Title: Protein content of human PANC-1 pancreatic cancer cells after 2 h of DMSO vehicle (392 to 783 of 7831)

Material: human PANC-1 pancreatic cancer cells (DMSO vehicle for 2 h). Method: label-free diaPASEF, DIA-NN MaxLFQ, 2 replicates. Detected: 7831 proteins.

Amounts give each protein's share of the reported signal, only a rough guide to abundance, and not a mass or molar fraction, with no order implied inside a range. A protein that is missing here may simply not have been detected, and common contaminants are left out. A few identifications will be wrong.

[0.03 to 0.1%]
• AARS1 – Alanine--tRNA ligase, cytoplasmic
• ACADM – Medium-chain specific acyl-CoA dehydrogenase, mitochondrial
• ACTN1 – Alpha-actinin-1
• ACTR2 – Actin-related protein 2
• ACTR3 – Actin-related protein 3
• ADH5 – Alcohol dehydrogenase class-3
• AGR2 – Anterior gradient protein 2 homolog
• AHNAK2 – Protein AHNAK2
• AIFM1 – Apoptosis-inducing factor 1, mitochondrial
• AIMP2 – Aminoacyl tRNA synthase complex-interacting multifunctional protein 2
• AKAP12 – A-kinase anchor protein 12
• AKR1A1 – Aldo-keto reductase family 1 member A1
• ANLN – Anillin
• ANP32B – Acidic leucine-rich nuclear phosphoprotein 32 family member B
• ANP32E – Acidic leucine-rich nuclear phosphoprotein 32 family member E
• ANXA1 – Annexin A1
• ANXA4 – Annexin A4
• APRT – Adenine phosphoribosyltransferase
• ARCN1 – Coatomer subunit delta
• ARF1 – ADP-ribosylation factor 1
• ARHGDIA – Rho GDP-dissociation inhibitor 1
• ARL6IP1 – ADP-ribosylation factor-like protein 6-interacting protein 1
• ARPC1B – Actin-related protein 2/3 complex subunit 1B
• ARPC3 – Actin-related protein 2/3 complex subunit 3
• ARPC4 – Actin-related protein 2/3 complex subunit 4
• ARPC5 – Actin-related protein 2/3 complex subunit 5
• ASNS – Asparagine synthetase [glutamine-hydrolyzing]
• ATP5F1C – ATP synthase F(1) complex subunit gamma, mitochondrial
• ATP5F1D – ATP synthase F(1) complex subunit delta, mitochondrial
• ATP5F1E – ATP synthase F(1) complex subunit epsilon, mitochondrial
• ATP5ME – ATP synthase F(0) complex subunit e, mitochondrial
• ATP5MF – ATP synthase F(0) complex subunit f, mitochondrial
• ATP5PO – ATP synthase peripheral stalk subunit OSCP, mitochondrial
• B2M – Beta-2-microglobulin
• BAG2 – BAG family molecular chaperone regulator 2
• BLVRA – Biliverdin reductase A
• BOLA2 – BolA-like protein 2
• BTF3 – Transcription factor BTF3
• BUB3 – Mitotic checkpoint protein BUB3
• CALU – Calumenin
• CAND1 – Cullin-associated NEDD8-dissociated protein 1
• CAPN2 – Calpain-2 catalytic subunit
• CAPZA2 – F-actin-capping protein subunit alpha-2
• CAPZB – F-actin-capping protein subunit beta
• CARS1 – Cysteine--tRNA ligase, cytoplasmic
• CAST – Calpastatin
• CAT – Catalase
• CD151 – CD151 antigen
• CDC37 – Hsp90 co-chaperone Cdc37
• CDH2 – Cadherin-2
• CDK1 – Cyclin-dependent kinase 1
• CDV3 – Protein CDV3 homolog
• CHCHD2 – Coiled-coil-helix-coiled-coil-helix domain-containing protein 2
• CKB – Creatine kinase B-type
• CLPTM1 – Putative lipid scramblase CLPTM1
• CLTA – Clathrin light chain A
• CMPK1 – UMP-CMP kinase
• CNN2 – Calponin-2
• COPB2 – Coatomer subunit beta'
• COPE – Coatomer subunit epsilon
• COPG1 – Coatomer subunit gamma-1
• COPZ1 – Coatomer subunit zeta-1
• CORO1B – Coronin-1B
• COX17 – Cytochrome c oxidase copper chaperone
• COX5B – Cytochrome c oxidase subunit 5B, mitochondrial
• COX6C – Cytochrome c oxidase subunit 6C
• COX7A2 – Cytochrome c oxidase subunit 7A2, mitochondrial
• CPT1A – Carnitine O-palmitoyltransferase 1, liver isoform
• CRABP2 – Cellular retinoic acid-binding protein 2
• CSE1L – Exportin-2
• CSNK2A1 – Casein kinase II subunit alpha
• CSRP1 – Cysteine and glycine-rich protein 1
• CTSB – Cathepsin B
• CUTA – Protein CutA
• CYC1 – Cytochrome c1, heme protein, mitochondrial
• CYCS – Cytochrome c
• DARS1 – Aspartate--tRNA ligase, cytoplasmic
• DBI – Acyl-CoA-binding protein
• DBN1 – Drebrin
• DBNL – Drebrin-like protein
• DDAH1 – N(G),N(G)-dimethylarginine dimethylaminohydrolase 1
• DDOST – Dolichyl-diphosphooligosaccharide--protein glycosyltransferase 48 kDa subunit
• DDX1 – ATP-dependent RNA helicase DDX1
• DDX3X – ATP-dependent RNA helicase DDX3X
• DDX46 – Probable ATP-dependent RNA helicase DDX46
• DLD – Dihydrolipoyl dehydrogenase, mitochondrial
• DNAJA1 – DnaJ homolog subfamily A member 1
• DUT – Deoxyuridine 5'-triphosphate nucleotidohydrolase, mitochondrial
• DYNC1H1 – Cytoplasmic dynein 1 heavy chain 1
• ECI1 – Enoyl-CoA delta isomerase 1, mitochondrial
• EEF1E1 – Eukaryotic translation elongation factor 1 epsilon-1
• EHD1 – EH domain-containing protein 1
• EIF1 – Eukaryotic translation initiation factor 1
• EIF1B – Eukaryotic translation initiation factor 1b
• EIF2S3 – Eukaryotic translation initiation factor 2 subunit 3
• EIF3A – Eukaryotic translation initiation factor 3 subunit A
• EIF3B – Eukaryotic translation initiation factor 3 subunit B
• EIF3D – Eukaryotic translation initiation factor 3 subunit D
• EIF3E – Eukaryotic translation initiation factor 3 subunit E
• EIF3F – Eukaryotic translation initiation factor 3 subunit F
• EIF3G – Eukaryotic translation initiation factor 3 subunit G
• EIF3H – Eukaryotic translation initiation factor 3 subunit H
• EIF3I – Eukaryotic translation initiation factor 3 subunit I
• EIF3J – Eukaryotic translation initiation factor 3 subunit J
• EIF3L – Eukaryotic translation initiation factor 3 subunit L
• EIF3M – Eukaryotic translation initiation factor 3 subunit M
• EIF4B – Eukaryotic translation initiation factor 4B
• EIF4E – Eukaryotic translation initiation factor 4E
• EIF4G2 – Eukaryotic translation initiation factor 4 gamma 2
• EIF5 – Eukaryotic translation initiation factor 5
• ELAVL1 – ELAV-like protein 1
• ELK1 – ETS domain-containing protein Elk-1
• ELOB – Elongin-B
• ELOC – Elongin-C
• EMD – Emerin
• ENSA – Alpha-endosulfine
• EPB41L2 – Band 4.1-like protein 2
• EPRS1 – Bifunctional glutamate/proline--tRNA ligase
• ERH – Enhancer of rudimentary homolog
• ERP29 – Endoplasmic reticulum resident protein 29
• ESYT1 – Extended synaptotagmin-1
• ETF1 – Eukaryotic peptide chain release factor subunit 1
• FARSA – Phenylalanine--tRNA ligase alpha subunit
• FARSB – Phenylalanine--tRNA ligase beta subunit
• FH – Fumarate hydratase, mitochondrial
• FKBP10 – Peptidyl-prolyl cis-trans isomerase FKBP10
• FKBP2 – Peptidyl-prolyl cis-trans isomerase FKBP2
• FKBP3 – Peptidyl-prolyl cis-trans isomerase FKBP3
• FKBP4 – Peptidyl-prolyl cis-trans isomerase FKBP4
• FLNB – Filamin-B
• FXR1 – RNA-binding protein FXR1
• GARS1 – Glycine--tRNA ligase
• GART – Trifunctional purine biosynthetic protein adenosine-3
• GCN1 – Stalled ribosome sensor GCN1
• GDI1 – Rab GDP dissociation inhibitor alpha
• GLRX3 – Glutaredoxin-3
• GMPS – GMP synthase [glutamine-hydrolyzing]
• GNAI2 – Guanine nucleotide-binding protein G(i) subunit alpha-2
• GNB1 – Guanine nucleotide-binding protein G(I)/G(S)/G(T) subunit beta-1
• GOLGA4 – Golgin subfamily A member 4
• GOT1 – Aspartate aminotransferase, cytoplasmic
• GOT2 – Aspartate aminotransferase, mitochondrial
• GRHPR – Glyoxylate reductase/hydroxypyruvate reductase
• GSE1 – Genetic suppressor element 1
• GSN – Gelsolin
• GSPT1 – Eukaryotic peptide chain release factor GTP-binding subunit ERF3A
• HADHB – Trifunctional enzyme subunit beta, mitochondrial
• HARS1 – Histidine--tRNA ligase, cytoplasmic
• HDGF – Hepatoma-derived growth factor
• HDLBP – Vigilin
• HINT2 – Adenosine 5'-monophosphoramidase HINT2
• HLA-A – HLA class I histocompatibility antigen, A alpha chain
• HLA-C – HLA class I histocompatibility antigen, C alpha chain
• HMGB2 – High mobility group protein B2
• HMOX2 – Heme oxygenase 2
• HNRNPA0 – Heterogeneous nuclear ribonucleoprotein A0
• HNRNPH2 – Heterogeneous nuclear ribonucleoprotein H2
• HNRNPR – Heterogeneous nuclear ribonucleoprotein R
• HPRT1 – Hypoxanthine-guanine phosphoribosyltransferase
• HSD17B10 – 3-hydroxyacyl-CoA dehydrogenase type-2
• HSP90AB3P – Putative heat shock protein HSP 90-beta-3
• HSPA2 – Heat shock-related 70 kDa protein 2
• HYOU1 – Hypoxia up-regulated protein 1
• HYPK – Huntingtin-interacting protein K
• ICAM1 – Intercellular adhesion molecule 1
• IDH2 – Isocitrate dehydrogenase [NADP], mitochondrial
• IGF2BP1 – Insulin-like growth factor 2 mRNA-binding protein 1
• ILF2 – Interleukin enhancer-binding factor 2
• IMMT – MICOS complex subunit MIC60
• IQGAP1 – Ras GTPase-activating-like protein IQGAP1
• ITGB5 – Integrin beta-5
• JPT1 – Jupiter microtubule associated homolog 1
• JPT2 – Jupiter microtubule associated homolog 2
• KHDRBS1 – KH domain-containing, RNA-binding, signal transduction-associated protein 1
• KHSRP – Far upstream element-binding protein 2
• KPNA2 – Importin subunit alpha-1
• LAMP2 – Lysosome-associated membrane glycoprotein 2
• LAP3 – Cytosol aminopeptidase
• LARP1 – La-related protein 1
• LASP1 – LIM and SH3 domain protein 1
• LMNB1 – Lamin-B1
• LSM5 – U6 snRNA-associated Sm-like protein LSm5
• LXN – Latexin
• MACROH2A1 – Core histone macro-H2A.1
• MAP4 – Microtubule-associated protein 4
• MAPRE1 – Microtubule-associated protein RP/EB family member 1
• MARS1 – Methionine--tRNA ligase, cytoplasmic
• MAT2A – S-adenosylmethionine synthase isoform type-2
• MCM3 – DNA replication licensing factor MCM3
• MCM5 – DNA replication licensing factor MCM5
• MRPL12 – Large ribosomal subunit protein bL12m
• MRPL53 – Large ribosomal subunit protein mL53
• MRPS35 – Small ribosomal subunit protein mS35
• MTHFD1 – C-1-tetrahydrofolate synthase, cytoplasmic
• MVP – Major vault protein
• MYOF – Myoferlin
• NANS – N-acetylneuraminate-9-phosphate synthase
• NCEH1 – Neutral cholesterol ester hydrolase 1
• NDUFA4 – Cytochrome c oxidase subunit NDUFA4
• NDUFB10 – NADH dehydrogenase [ubiquinone] 1 beta subcomplex subunit 10
• NDUFS8 – NADH dehydrogenase [ubiquinone] iron-sulfur protein 8, mitochondrial
• NES – Nestin
• NOP58 – Nucleolar protein 58
• NPLOC4 – Nuclear protein localization protein 4 homolog
• NUTF2 – Nuclear transport factor 2
• OAT – Ornithine aminotransferase, mitochondrial
• OLA1 – Obg-like ATPase 1
• PAFAH1B3 – Platelet-activating factor acetylhydrolase IB subunit alpha1
• PAICS – Bifunctional phosphoribosylaminoimidazole carboxylase/phosphoribosylaminoimidazole succinocarboxamide synthetase
• PAK2 – Serine/threonine-protein kinase PAK 2
• PARP1 – Poly [ADP-ribose] polymerase 1
• PCMT1 – Protein-L-isoaspartate(D-aspartate) O-methyltransferase
• PDAP1 – 28 kDa heat- and acid-stable phosphoprotein
• PEBP1 – Phosphatidylethanolamine-binding protein 1
• PFDN5 – Prefoldin subunit 5
• PFDN6 – Prefoldin subunit 6
• PFKP – ATP-dependent 6-phosphofructokinase, platelet type
• PGD – 6-phosphogluconate dehydrogenase, decarboxylating
• PGRMC1 – Membrane-associated progesterone receptor component 1
• PHB1 – Prohibitin 1
• PHB2 – Prohibitin-2
• PHGDH – D-3-phosphoglycerate dehydrogenase
• PICALM – Phosphatidylinositol-binding clathrin assembly protein
• PLS3 – Plastin-3
• PPM1B – Protein phosphatase 1B
• PPM1F – Protein phosphatase 1F
• PPP1CA – Serine/threonine-protein phosphatase PP1-alpha catalytic subunit
• PPP2CA – Serine/threonine-protein phosphatase 2A catalytic subunit alpha isoform
• PQBP1 – Polyglutamine-binding protein 1
• PRDX4 – Peroxiredoxin-4
• PRKDC – DNA-dependent protein kinase catalytic subunit
• PRPF19 – Pre-mRNA-processing factor 19
• PSAT1 – Phosphoserine aminotransferase
• PSMA2 – Proteasome subunit alpha type-2
• PSMA3 – Proteasome subunit alpha type-3
• PSMA4 – Proteasome subunit alpha type-4
• PSMB4 – Proteasome subunit beta type-4
• PSMB6 – Proteasome subunit beta type-6
• PSMB7 – Proteasome subunit beta type-7
• PSMC1 – 26S proteasome regulatory subunit 4
• PSMC2 – 26S proteasome regulatory subunit 7
• PSMC3 – 26S proteasome regulatory subunit 6A
• PSMC5 – 26S proteasome regulatory subunit 8
• PSMC6 – 26S proteasome regulatory subunit 10B
• PSMD1 – 26S proteasome non-ATPase regulatory subunit 1
• PSMD11 – 26S proteasome non-ATPase regulatory subunit 11
• PSMD2 – 26S proteasome non-ATPase regulatory subunit 2
• PSMD4 – 26S proteasome non-ATPase regulatory subunit 4
• PSME1 – Proteasome activator complex subunit 1
• PUF60 – Poly(U)-binding-splicing factor PUF60
• PXN – Paxillin
• PYCR1 – Pyrroline-5-carboxylate reductase 1, mitochondrial
• RAB1A – Ras-related protein Rab-1A
• RAB2A – Ras-related protein Rab-2A
• RAB6B – Ras-related protein Rab-6B
• RALY – RNA-binding protein Raly
• RANBP1 – Ran-specific GTPase-activating protein
• RARS1 – Arginine--tRNA ligase, cytoplasmic
• RBBP4 – Histone-binding protein RBBP4
• RBM14 – RNA-binding protein 14
• RBM8A – RNA-binding protein 8A
• RDX – Radixin
• RHOG – Rho-related GTP-binding protein RhoG
• RNPS1 – RNA-binding protein with serine-rich domain 1
• RPA3 – Replication protein A 14 kDa subunit
• RPL36A – Large ribosomal subunit protein eL42
• RPL37A – Large ribosomal subunit protein eL43
• RPN1 – Dolichyl-diphosphooligosaccharide--protein glycosyltransferase subunit 1
• RPS15 – Small ribosomal subunit protein uS19
• RRBP1 – Ribosome-binding protein 1
• RTCB – RNA-splicing ligase RtcB homolog
• RTN4 – Reticulon-4
• SAR1A – Small COPII coat GTPase SAR1A
• SARNP – SAP domain-containing ribonucleoprotein
• SARS1 – Serine--tRNA ligase, cytoplasmic
• SERBP1 – SERPINE1 mRNA-binding protein 1
• SF1 – Splicing factor 1
• SF3B2 – Splicing factor 3B subunit 2
• SFN – 14-3-3 protein sigma
• SH3BGRL3 – SH3 domain-binding glutamic acid-rich-like protein 3
• SHMT2 – Serine hydroxymethyltransferase, mitochondrial
• SLC3A2 – Amino acid transporter heavy chain SLC3A2
• SMS – Spermine synthase
• SNRNP200 – U5 small nuclear ribonucleoprotein 200 kDa helicase
• SNRNP70 – U1 small nuclear ribonucleoprotein 70 kDa
• SNRPC – U1 small nuclear ribonucleoprotein C
• SNRPF – Small nuclear ribonucleoprotein F
• SNRPN – Small nuclear ribonucleoprotein-associated protein N
• SNU13 – NHP2-like protein 1
• SPTAN1 – Spectrin alpha chain, non-erythrocytic 1
• SPTBN1 – Spectrin beta chain, non-erythrocytic 1
• SQSTM1 – Sequestosome-1
• SRP9 – Signal recognition particle 9 kDa protein
• SRRM2 – Serine/arginine repetitive matrix protein 2
• SRSF1 – Serine/arginine-rich splicing factor 1
• SRSF10 – Serine/arginine-rich splicing factor 10
• SSB – Lupus La protein
• STOML2 – Stomatin-like protein 2, mitochondrial
• STRAP – Serine-threonine kinase receptor-associated protein
• SUB1 – Activated RNA polymerase II transcriptional coactivator p15
• SUGT1 – Protein SGT1 homolog
• SUMO1 – Small ubiquitin-related modifier 1
• TARDBP – TAR DNA-binding protein 43
• TARS1 – Threonine--tRNA ligase 1, cytoplasmic
• TFAM – Transcription factor A, mitochondrial
• TFG – Protein TFG
• TIMM13 – Mitochondrial import inner membrane translocase subunit Tim13
• TIMM8A – Mitochondrial import inner membrane translocase subunit Tim8 A
• TLN1 – Talin-1
• TMEM123 – Porimin
• TMPO – Lamina-associated polypeptide 2, isoform alpha
• TOP1 – DNA topoisomerase 1
• TPR – Nucleoprotein TPR
• TXNDC5 – Thioredoxin domain-containing protein 5
• TXNRD1 – Thioredoxin reductase 1, cytoplasmic
• U2AF2 – Splicing factor U2AF 65 kDa subunit
• UBE2I – SUMO-conjugating enzyme UBC9
• UBE2M – NEDD8-conjugating enzyme Ubc12
• UBE2V1 – Ubiquitin-conjugating enzyme E2 variant 1
• UBQLN1 – Ubiquilin-1
• UFM1 – Ubiquitin-fold modifier 1
• UGDH – UDP-glucose 6-dehydrogenase
• UQCRB – Cytochrome b-c1 complex subunit 7
• UQCRC1 – Cytochrome b-c1 complex subunit 1, mitochondrial
• UQCRC2 – Cytochrome b-c1 complex subunit 2, mitochondrial
• UQCRH – Cytochrome b-c1 complex subunit 6, mitochondrial
• VAPA – Vesicle-associated membrane protein-associated protein A
• VARS1 – Valine--tRNA ligase
• VBP1 – Prefoldin subunit 3
• WDR1 – WD repeat-containing protein 1
• YBX3 – Y-box-binding protein 3
• YWHAH – 14-3-3 protein eta
• ZYX – Zyxin

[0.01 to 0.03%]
• ABCF1 – ATP-binding cassette sub-family F member 1
• ACTR1A – Alpha-centractin
• AP2B1 – AP-2 complex subunit beta
• API5 – Apoptosis inhibitor 5
• ATL3 – Atlastin-3
• BCLAF1 – Bcl-2-associated transcription factor 1
• BTF3L4 – Transcription factor BTF3 homolog 4
• CAV1 – Caveolin-1
• CELF1 – CUGBP Elav-like family member 1
• CHCHD3 – MICOS complex subunit MIC19
• CIAPIN1 – Anamorsin
• CKAP4 – Cytoskeleton-associated protein 4
• COPA – Coatomer subunit alpha
• CPNE1 – Copine-1
• DDX6 – Probable ATP-dependent RNA helicase DDX6
• DLAT – Dihydrolipoyllysine-residue acetyltransferase component of pyruvate dehydrogenase complex, mitochondrial
• DPP3 – Dipeptidyl peptidase 3
• ETFA – Electron transfer flavoprotein subunit alpha, mitochondrial
• FAF2 – FAS-associated factor 2
• HMGA2 – High mobility group protein HMGI-C
• HNRNPH3 – Heterogeneous nuclear ribonucleoprotein H3
• HNRNPUL2 – Heterogeneous nuclear ribonucleoprotein U-like protein 2
• L1CAM – Neural cell adhesion molecule L1
• MAGOH – Protein mago nashi homolog
• MAPK1 – Mitogen-activated protein kinase 1
• MED29 – Mediator of RNA polymerase II transcription subunit 29
• MTCH2 – Mitochondrial carrier homolog 2
• MTHFD2 – Bifunctional methylenetetrahydrofolate dehydrogenase/cyclohydrolase, mitochondrial
• NARS1 – Asparagine--tRNA ligase, cytoplasmic
• NEDD8 – Ubiquitin-like protein NEDD8
• NOP2 – 28S rRNA (cytosine(4447)-C(5))-methyltransferase
• NPEPPS – Puromycin-sensitive aminopeptidase
• NSFL1C – NSFL1 cofactor p47
• NSUN2 – RNA cytosine C(5)-methyltransferase NSUN2
• OGDH – 2-oxoglutarate dehydrogenase complex component E1
• PABPC4 – Polyadenylate-binding protein 4
• PSMB3 – Proteasome subunit beta type-3
• RALA – Ras-related protein Ral-A
• RBM4 – RNA-binding protein 4
• RBMXL1 – RNA binding motif protein, X-linked-like-1
• RCC1 – Regulator of chromosome condensation
• RSL1D1 – Ribosomal L1 domain-containing protein 1
• SAFB – Scaffold attachment factor B1
• SDHA – Succinate dehydrogenase [ubiquinone] flavoprotein subunit, mitochondrial
• SEC22B – Vesicle-trafficking protein SEC22b
• SNRPA1 – U2 small nuclear ribonucleoprotein A'
• SNRPD1 – Small nuclear ribonucleoprotein Sm D1
• SNX3 – Sorting nexin-3
• SRP72 – Signal recognition particle subunit SRP72
• STAT3 – Signal transducer and activator of transcription 3
• SUPT5H – Transcription elongation factor SPT5
• TMX2 – Thioredoxin-related transmembrane protein 2
• TOMM22 – Mitochondrial import receptor subunit TOM22 homolog
• TOMM70 – Mitochondrial import receptor subunit TOM70
• TPD52 – Tumor protein D52
• TRAP1 – Heat shock protein 75 kDa, mitochondrial
• TUBB8 – Tubulin beta-8 chain
• UFD1 – Ubiquitin recognition factor in ER-associated degradation protein 1
• VTA1 – Vacuolar protein sorting-associated protein VTA1 homolog